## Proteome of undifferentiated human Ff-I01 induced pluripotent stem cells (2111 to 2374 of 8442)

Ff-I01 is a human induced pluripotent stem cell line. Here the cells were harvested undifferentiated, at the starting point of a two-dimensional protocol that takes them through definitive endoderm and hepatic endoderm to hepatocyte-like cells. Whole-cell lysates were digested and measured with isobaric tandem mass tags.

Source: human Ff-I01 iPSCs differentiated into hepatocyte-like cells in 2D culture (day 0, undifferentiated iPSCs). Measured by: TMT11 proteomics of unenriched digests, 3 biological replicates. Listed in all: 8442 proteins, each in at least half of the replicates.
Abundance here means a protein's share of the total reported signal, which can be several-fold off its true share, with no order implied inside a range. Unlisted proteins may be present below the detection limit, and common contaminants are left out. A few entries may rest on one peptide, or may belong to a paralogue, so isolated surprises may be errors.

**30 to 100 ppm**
Aladin (AAAS); Acetoacetyl-CoA synthetase (AACS); L-aminoadipate-semialdehyde dehydrogenase-phosphopantetheinyl transferase (AASDHPPT); Protein AATF (AATF); ATP-binding cassette sub-family D member 3 (ABCD3); ATP-binding cassette sub-family F member 3 (ABCF3); 3-ketoacyl-CoA thiolase, peroxisomal (ACAA1); Complex I assembly factor ACAD9, mitochondrial (ACAD9); Acyl-coenzyme A thioesterase 1 (ACOT1); Acyl-CoA synthetase short-chain family member 3, mitochondrial (ACSS3); Acireductone dioxygenase (ADI1); Adipose-secreted signaling protein (ADISSP); ADP-ribosylhydrolase ARH3 (ADPRS); Adenylate kinase isoenzyme 1 (AK1); A-kinase anchor protein 1, mitochondrial (AKAP1); A-kinase anchor protein 8-like (AKAP8L); CD166 antigen (ALCAM); Anaphase-promoting complex subunit 7 (ANAPC7); Annexin A3 (ANXA3); Annexin (ANXA7); Amyloid-beta precursor protein (APP); Arf-GAP with Rho-GAP domain, ANK repeat and PH domain-containing protein 1 (ARAP1); ADP-ribosylation factor GTPase-activating protein 2 (ARFGAP2); Arfaptin-2 (ARFIP2); Rho guanine nucleotide exchange factor 7 (ARHGEF7); AT-rich interactive domain-containing protein 1B (ARID1B); cAMP-regulated phosphoprotein 19 (ARPP19); Acid ceramidase (ASAH1); Aspartyl/asparaginyl beta-hydroxylase (ASPH).
Outer mitochondrial transmembrane helix translocase (ATAD1); Activating transcription factor 7-interacting protein 1 (ATF7IP); Endoplasmic reticulum transmembrane helix translocase (ATP13A1); ATP synthase subunit g, mitochondrial (ATP5L); V-type proton ATPase subunit C 1 (ATP6V1C1); BAR/IMD domain-containing adapter protein 2-like 1 (BAIAP2L1); 2-oxoisovalerate dehydrogenase subunit beta, mitochondrial (BCKDHB); Bromodomain-containing protein 2 (BRD2); Bystin (BYSL); F-actin-uncapping protein LRRC16A (CARMIL1); Caspase-6 (CASP6); E3 ubiquitin-protein ligase CBL (CBL); Coiled-coil domain-containing protein 134 (CCDC134); G2/mitotic-specific cyclin-B1 (CCNB1); Pre-mRNA-processing factor 17 (CDC40); Cyclin-dependent kinase 12 (CDK12); Centrin-2 (CETN2); Craniofacial development protein 1 (CFDP1); Chromatin assembly factor 1 subunit A (CHAF1A); Chitinase domain-containing protein 1 (CHID1); Charged multivesicular body protein 4b (CHMP4B); CAP-Gly domain-containing linker protein 2 (CLIP2); UMP-CMP kinase (CMPK1); CCR4-NOT transcription complex subunit 2 (CNOT2); Protein canopy homolog 2 (CNPY2); Cytochrome c oxidase subunit 7A2, mitochondrial (COX7A2); RNA polymerase II subunit A C-terminal domain phosphatase (CTDP1); Cullin-4A (CUL4A); CWF19-like protein 1 (CWF19L1).
NADH-cytochrome b5 reductase 2 (CYB5R2); DDB1- and CUL4-associated factor 7 (DCAF7); m7GpppX diphosphatase (DCPS); Dynactin subunit 4 (DCTN4); Protein DDI1 homolog 2 (DDI2); Probable ATP-dependent RNA helicase DDX10 (DDX10); Deoxyhypusine synthase (DHPS); Pre-mRNA-splicing factor ATP-dependent RNA helicase DHX16 (DHX16); Endoribonuclease Dicer (DICER1); Death-inducer obliterator 1 (DIDO1); Disks large-associated protein 4 (DLGAP4); Disks large-associated protein 5 (DLGAP5); Ethylmalonyl-CoA decarboxylase (ECHDC1); Enolase-phosphatase E1 (ENOPH1); DNA excision repair protein ERCC-6-like (ERCC6L); Exosome complex component RRP40 (EXOSC3); Junctional adhesion molecule A (F11R); FAS-associated factor 2 (FAF2); Fumarylacetoacetase (FAH); FERM, RhoGEF and pleckstrin domain-containing protein 1 (FARP1); Filamin-C (FLNC); Cyclin-G-associated kinase (GAK); Galactokinase (GALK1); GTPase-activating protein and VPS9 domain-containing protein 1 (GAPVD1); Gem-associated protein 4 (GEMIN4); GDP-L-fucose synthase (GFUS); Gamma-glutamyl hydrolase (GGH); Gap junction alpha-1 protein (GJA1); Alpha-galactosidase A (GLA).
Glutaminase kidney isoform, mitochondrial (GLS); Guanine nucleotide-binding protein subunit alpha-13 (GNA13); Eukaryotic peptide chain release factor GTP-binding subunit ERF3B (GSPT2); Glutathione synthetase (GSS); Transcription initiation factor IIB (GTF2B); General transcription factor IIE subunit 1 (GTF2E1); Transcription initiation factor IIE subunit beta (GTF2E2); GTP-binding protein 10 (GTPBP10); Glycogen [starch] synthase, muscle (GYS1); High mobility group nucleosome-binding domain-containing protein 5 (HMGN5); Hyaluronan mediated motility receptor (HMMR); Heme oxygenase 2 (HMOX2); Heterochromatin protein 1-binding protein 3 (HP1BP3); Heat shock factor-binding protein 1 (HSBP1); Heat shock-related 70 kDa protein 2 (HSPA2); Basement membrane-specific heparan sulfate proteoglycan core protein (HSPG2); Protein HTATIP2 (HTATIP2); Inhibitor of nuclear factor kappa-B kinase-interacting protein (IKBIP); Inverted formin-2 (INF2); Phosphatidylinositol 3,4,5-trisphosphate 5-phosphatase 2 (INPPL1); Kinase D-interacting substrate of 220 kDa (KIDINS220); Kinesin-like protein KIF20A (KIF20A); Chromosome-associated kinesin KIF4A (KIF4A); Kinesin-like protein KIFC1 (KIFC1); Kelch-like protein 7 (KLHL7); KRR1 small subunit processome component homolog (KRR1); La-related protein 7 (LARP7); RNA polymerase-associated protein LEO1 (LEO1); LIM and senescent cell antigen-like-containing domain protein 1 (LIMS1).
Leucine-rich repeat flightless-interacting protein 1 (LRRFIP1); Lysophospholipase-like protein 1 (LYPLAL1); Mitotic spindle assembly checkpoint protein MAD2A (MAD2L1); Membrane-associated guanylate kinase, WW and PDZ domain-containing protein 1 (MAGI1); Protein MAK16 homolog (MAK16); Beta-mannosidase (MANBA); Mitogen-activated protein kinase 14 (MAPK14); Calcium uniporter protein, mitochondrial (MCU); Microfibrillar-associated protein 1 (MFAP1); GATOR2 complex protein MIOS (MIOS); DNA mismatch repair protein Mlh1 (MLH1); MOB-like protein phocein (MOB4); Large ribosomal subunit protein uL13m (MRPL13); Large ribosomal subunit protein bL19m (MRPL19); 39S ribosomal protein L22, mitochondrial (MRPL22); 39S ribosomal protein L3, mitochondrial (MRPL3); Large ribosomal subunit protein mL38 (MRPL38); 39S ribosomal protein L4, mitochondrial (MRPL4); Large ribosomal subunit protein mL41 (MRPL41); Large ribosomal subunit protein mL45 (MRPL45); Large ribosomal subunit protein mL46 (MRPL46); Small ribosomal subunit protein uS15m (MRPS15); Small ribosomal subunit protein uS2m (MRPS2); Large ribosomal subunit protein mL65 (MRPS30); 28S ribosomal protein S34, mitochondrial (MRPS34); Mitochondrial carrier homolog 2 (MTCH2); Myoferlin (MYOF); NAD(P)H-hydrate epimerase (NAXE); Nuclear cap-binding protein subunit 2 (NCBP2).
Cytoplasmic protein NCK2 (NCK2); BOS complex subunit NCLN (NCLN); Protein NDRG3 (NDRG3); NADH dehydrogenase [ubiquinone] 1 alpha subcomplex subunit 12 (NDUFA12); NADH dehydrogenase [ubiquinone] 1 alpha subcomplex subunit 8 (NDUFA8); Nuclear transcription factor Y subunit gamma (NFYC); Nipped-B-like protein (NIPBL); 60S ribosomal export protein NMD3 (NMD3); Nucleoside diphosphate kinase homolog 7 (NME7); Epididymal secretory protein E1 (NPC2); Nuclear receptor-binding protein (NRBP1); Ribosome biogenesis protein NSA2 homolog (NSA2); Sterol-4-alpha-carboxylate 3-dehydrogenase, decarboxylating (NSDHL); NudC domain-containing protein 2 (NUDCD2); Oxidized purine nucleoside triphosphate hydrolase (NUDT1); Bis(5'-nucleosyl)-tetraphosphatase [asymmetrical] (NUDT2); Protein numb homolog (NUMB); Origin recognition complex subunit 3 (ORC3); Origin recognition complex subunit 4 (ORC4); Mitochondrial inner membrane protein OXA1L (OXA1L); p21-activated protein kinase-interacting protein 1 (PAK1IP1); Prenylcysteine oxidase 1 (PCYOX1); 2',5'-phosphodiesterase 12 (PDE12); Glycerol-3-phosphate phosphatase (PGP); PH-interacting protein (PHIP); PIH1 domain-containing protein 1 (PIH1D1); Peptidyl-prolyl cis-trans isomerase NIMA-interacting 4 (PIN4); Putative phospholipase B-like 2 (PLBD2); Serine/threonine-protein kinase PLK1 (PLK1).
Plexin-B2 (PLXNB2); PMS1 protein homolog 1 (PMS1); DNA polymerase delta subunit 3 (POLD3); Polymerase delta-interacting protein 3 (POLDIP3); DNA-directed RNA polymerase I subunit RPA2 (POLR1B); Serine/threonine-protein phosphatase PP1-beta catalytic subunit (PPP1CB); Serine/threonine-protein phosphatase (PPP1CC); Nuclear inhibitor of protein phosphatase 1 (PPP1R8); Serine/threonine-protein phosphatase 2A 56 kDa regulatory subunit epsilon isoform (PPP2R5E); DNA primase small subunit (PRIM1); Protein kinase C iota type (PRKCI); Interferon-inducible double-stranded RNA-dependent protein kinase activator A (PRKRA); Protein arginine N-methyltransferase 3 (PRMT3); Mitochondrial ribonuclease P catalytic subunit (PRORP); 26S proteasome non-ATPase regulatory subunit 9 (PSMD9); Prostaglandin E synthase 2 (PTGES2); Receptor-type tyrosine-protein phosphatase F (PTPRF); Peroxidasin homolog (PXDN); Transcriptional regulator QRICH1 (QRICH1); Glutamyl-tRNA(Gln) amidotransferase subunit A, mitochondrial (QRSL1); Ras-related protein Rab-13 (RAB13); Ras-related protein Rab-14 (RAB14); Ras-related protein Rab-1B (RAB1B); Ras-related protein Rab-3D (RAB3D); Ras-related protein Rab-5C (RAB5C); Rab GTPase-binding effector protein 1 (RABEP1); Ras-related protein Rap-2b (RAP2B); Retinoblastoma-binding protein 5 (RBBP5); Probable RNA-binding protein 19 (RBM19).
RNA-binding protein 34 (RBM34); RNA-binding protein 5 (RBM5); Regulation of nuclear pre-mRNA domain-containing protein 1A (RPRD1A); Regulation of nuclear pre-mRNA domain-containing protein 2 (RPRD2); NAD(P)H oxidoreductase RTN4IP1, mitochondrial (RTN4IP1); Protein SCAF11 (SCAF11); Retinoid-inducible serine carboxypeptidase (SCPEP1); Secernin-1 (SCRN1); N-terminal kinase-like protein (SCYL1); SCY1-like protein 2 (SCYL2); Protein transport protein Sec24A (SEC24A); Sedoheptulokinase (SHPK); Tricarboxylate transport protein, mitochondrial (SLC25A1); Mitochondrial adenyl nucleotide antiporter SLC25A24 (SLC25A24); Stromal membrane-associated protein 1 (SMAP1); Survival of motor neuron-related-splicing factor 30 (SMNDC1); U2 small nuclear ribonucleoprotein B'' (SNRPB2); Small nuclear ribonucleoprotein Sm D1 (SNRPD1); Sorting nexin-9 (SNX9); Signal peptidase complex subunit 3 (SPCS3); Serine palmitoyltransferase 1 (SPTLC1); Signal transducing adapter molecule 1 (STAM); Striatin-3 (STRN3); Small ubiquitin-related modifier 2 (SUMO2); Synaptojanin-2-binding protein (SYNJ2BP); Threonine--tRNA ligase, mitochondrial (TARS2); Negative elongation factor C/D (TH1L); Mitochondrial import inner membrane translocase subunit TIM50 (TIMM50); Mitochondrial import inner membrane translocase subunit Tim9 (TIMM9).
Transmembrane 9 superfamily member 2 (TM9SF2); Transmembrane 9 superfamily member 4 (TM9SF4); Transmembrane emp24 domain-containing protein 2 (TMED2); Transmembrane emp24 domain-containing protein 7 (TMED7); Mitochondrial import receptor subunit TOM40 homolog (TOMM40); Trafficking protein particle complex subunit 8 (TRAPPC8); tRNA (guanine(26)-N(2))-dimethyltransferase (TRMT1); tRNA (guanine(37)-N(1))-methyltransferase (TRMT5); Tumor susceptibility gene 101 protein (TSG101); Thiosulfate:glutathione sulfurtransferase (TSTD1); Tetratricopeptide repeat protein 19, mitochondrial (TTC19); Thioredoxin domain-containing protein 9 (TXNDC9); Ubiquitin-like modifier-activating enzyme 5 (UBA5); Ubiquitin-associated protein 2 (UBAP2); Ubiquitin-conjugating enzyme E2 Z (UBE2Z); Ubiquitin conjugation factor E4 A (UBE4A); Putative E3 ubiquitin-protein ligase UBR7 (UBR7); Cytochrome b-c1 complex subunit Rieske, mitochondrial (UQCRFS1); Cytochrome b-c1 complex subunit 8 (UQCRQ); Ubiquitin carboxyl-terminal hydrolase 24 (USP24); Ubiquitin carboxyl-terminal hydrolase 28 (USP28); Protein virilizer homolog (VIRMA); Vacuolar protein sorting-associated protein 33A (VPS33A); Visinin-like protein 1 (VSNL1); WASH complex subunit 5 (WASHC5); Actin nucleation-promoting factor WASL (WASL); WD repeat-containing protein 70 (WDR70); Methylosome protein WDR77 (WDR77); DNA repair protein XRCC1 (XRCC1).
Y-box-binding protein 3 (YBX3); Zinc finger CCCH domain-containing protein 11A (ZC3H11A); Zinc finger protein 185 (ZNF185).